== MGAL_10B065799 – adenylate kinase in Mytilus galloprovincialis ==

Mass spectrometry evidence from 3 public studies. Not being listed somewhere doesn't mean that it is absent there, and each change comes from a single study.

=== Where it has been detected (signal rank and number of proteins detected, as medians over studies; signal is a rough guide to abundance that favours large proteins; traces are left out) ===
- gill — #210 of 3600 (1 study)
- hemocytes — #730 of 1100 (1 study)
- oocytes — #1500 of 2700 (1 study)